## GNA11 Guanine nucleotide-binding protein subunit alpha-11 in Sus scrofa [Q2XSV9]

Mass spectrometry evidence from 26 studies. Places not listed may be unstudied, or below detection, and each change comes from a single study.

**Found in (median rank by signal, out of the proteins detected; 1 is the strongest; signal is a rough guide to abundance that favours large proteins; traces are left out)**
* artery | rank 95 of 2100 (1 study)
* caudate nucleus | rank 700 of 5100 (1 study)
* kidney | rank 610 of 3300 (1 study)
* jejunum | rank 640 of 3500 (1 study)
* lung | rank 790 of 4600 (1 study)
* anterior pituitary cells | rank 950 of 6400 (1 study)
* proximal colon | rank 760 of 3500 (1 study)
* pancreatic ductal organoids | rank 1200 of 8300 (1 study)
* cecum | rank 780 of 3500 (1 study)
* cerebral cortex | rank 940 of 4600 (1 study)
* lung | rank 1200 of 6100 (1 study)
* pancreas | rank 1300 of 6500 (2 studies, 1100 to 1500)
* longissimus dorsi muscle | rank 1200 of 5100 (1 study)
* stomach pylorus | rank 960 of 3000 (1 study)
* granulosa cells | rank 1100 of 3700 (2 studies, 930 to 1200)
* duodenum | rank 1200 of 3500 (1 study)
* ileum | rank 1100 of 3300 (1 study)
* left atrium | rank 1700 of 5200 (1 study)
* glomerulus | rank 900 of 1400 (1 study)
* stomach fundus | rank 1200 of 2400 (1 study)
* right atrium | rank 1800 of 5200 (1 study)
* right ventricle | rank 1900 of 5000 (1 study)
* liver | rank 2100 of 5600 (1 study)
* vocal fold | rank 1100 of 1600 (1 study)
* IPEC-J2 cells | rank 1300 of 2000 (1 study)
* left ventricle | rank 2100 of 5000 (1 study)
* lung lower lobe | rank 1800 of 3200 (1 study)
* heart left ventricle | rank 1900 of 3500 (1 study)
* endometrium | rank 2500 of 5100 (1 study)
* lung upper lobe | rank 1900 of 2900 (1 study)
* distal colon | rank 2100 of 3200 (1 study)

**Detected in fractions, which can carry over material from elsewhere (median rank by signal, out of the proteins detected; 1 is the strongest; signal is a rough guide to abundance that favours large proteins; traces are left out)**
* artery, decellularized extracellular matrix | rank 71 of 2400 (1 study)
* seminal plasma, extracellular vesicles | rank 130 of 1700 (3 studies, 52 to 190)
* gastric parietal cells, tubulovesicles | rank 170 of 2400 (1 study)
* liver, microsomes | rank 64 of 240 (1 study)
* gastric parietal cells, stimulation-associated vesicles | rank 250 of 2400 (1 study)

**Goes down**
* postnatal day 3 vs adult — liver microsomes of Göttingen minipigs — 1.8× (n=4)
* postnatal day 1 vs adult — liver microsomes of Göttingen minipigs — 1.7× (n=4)
* 6 months vs 0 months old, large-body Lijiang pigs — longissimus dorsi muscle of large-body Lijiang pigs — 1.9× (n=3)
* 6 months vs 0 months old, small-body Lijiang pigs — longissimus dorsi muscle of small-body Lijiang pigs — 1.7× (n=3)

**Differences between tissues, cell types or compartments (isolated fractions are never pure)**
* jejunum vs proximal colon — gastrointestinal mucus of adult pig — 1.5× higher (n=3)